# Oryza sativa OsJ_04727 – Uncharacterized protein

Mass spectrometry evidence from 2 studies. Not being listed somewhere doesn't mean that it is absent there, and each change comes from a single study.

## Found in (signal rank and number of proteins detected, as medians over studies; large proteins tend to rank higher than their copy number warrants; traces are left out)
- seed; rank 270 of 6000 (1 study)
- leaf; rank 5200 of 7800 (1 study)

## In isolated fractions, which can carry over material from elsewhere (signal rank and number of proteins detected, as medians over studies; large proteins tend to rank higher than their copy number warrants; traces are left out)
- mature grain, starch granules; rank 140 of 1200 (1 study)

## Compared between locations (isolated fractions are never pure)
- seed vs leaf, in Oryza sativa: 48x higher (n=3)